**BST204 at 200 mg/kg with 5-fluorouracil versus 5-fluorouracil alone: skeletal muscle glucose metabolites in CT26-bearing mice**

BALB/c mice with subcutaneous CT26 colon carcinoma received 5-fluorouracil, either alone or with oral BST204 at 200 mg/kg in two 5-day cycles, and skeletal muscle was collected on day 11. 5-Fluorouracil causes cachexia in this model, and BST204 was evaluated as a way to alleviate it. A targeted LC-MRM panel measured glycolytic, pentose phosphate, citric acid cycle and adenine nucleotide metabolites.

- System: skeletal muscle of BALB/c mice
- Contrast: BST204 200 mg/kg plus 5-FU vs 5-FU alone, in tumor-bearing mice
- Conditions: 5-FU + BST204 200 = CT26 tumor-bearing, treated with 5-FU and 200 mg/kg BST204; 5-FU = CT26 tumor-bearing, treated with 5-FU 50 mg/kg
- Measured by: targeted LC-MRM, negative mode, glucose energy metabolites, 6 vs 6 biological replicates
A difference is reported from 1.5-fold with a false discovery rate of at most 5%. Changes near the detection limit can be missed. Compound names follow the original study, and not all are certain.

Of 17 compounds tested, 9 were higher and none lower in “5-FU + BST204 200” than in “5-FU”.

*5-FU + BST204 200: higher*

| Compound | Fold | Replicates agreeing |
| --- | --- | --- |
| Fructose 1,6-bisphosphate | 6.5× | 6/6 |
| Glucose 6-phosphate | 6.1× | 6/6 |
| Phosphoenolpyruvic acid | 5.6× | 6/6 |
| 3-Phosphoglyceric acid | 3.8× | 5/6 |
| ATP | 2.6× | 5/6 |
| 6-Phosphogluconic acid | 1.9× | 5/6 |
| Glucose | 1.9× | 6/6 |
| Succinic acid | 1.8× | 6/6 |
| Sedoheptulose 7-phosphate | 1.8× | 5/6 |

With BST204, fructose 1,6-bisphosphate, glucose 6-phosphate, phosphoenolpyruvate, 3-phosphoglycerate and ATP were higher. Whether this reflects a direct action on muscle or indirect effects through food intake or the tumor cannot be told from these data.